**Probable catechol O-methyltransferase 2 (SPBPB21E7.04c), Schizosaccharomyces pombe [Q8NKC1]**

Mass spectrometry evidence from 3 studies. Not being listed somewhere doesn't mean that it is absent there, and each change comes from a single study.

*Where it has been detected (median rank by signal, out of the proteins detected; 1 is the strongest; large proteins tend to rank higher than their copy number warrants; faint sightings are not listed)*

  cultured cells; rank 1700 of 3600 (1 study)

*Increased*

  phosphate-free medium for 8 h vs before starvation, in Schizosaccharomyces pombe whole-cell lysates: 2.1×
  phosphate-free medium for 12 h vs before starvation, in Schizosaccharomyces pombe whole-cell lysates: 3.3×
  phosphate-free medium for 24 h vs before starvation, in Schizosaccharomyces pombe whole-cell lysates: 5×
  phosphate starvation for 12 h vs phosphate-replete medium, in culture medium of Schizosaccharomyces pombe cells grown in defined synthetic medium for 12 h: 2× (n=3)